== nrdB – Ribonucleoside-diphosphate reductase subunit beta in Cupriavidus necator [Q0K6R2] ==

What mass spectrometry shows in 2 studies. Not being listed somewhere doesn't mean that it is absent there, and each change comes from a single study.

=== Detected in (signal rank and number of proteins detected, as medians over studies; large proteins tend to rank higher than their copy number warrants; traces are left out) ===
* cultured cells	rank 1000 of 4100 (1 study)

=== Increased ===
* dilution rate 0.25 per h vs 0.05 per h, both fructose-limited, in Cupriavidus necator H16 cells from substrate-limited chemostats: 2.1-fold (n=4)

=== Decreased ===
* 5% CO2 vs 0.05% CO2, in Cupriavidus necator H16 strain 2071 autotrophic cultures: 2.5-fold (n=3)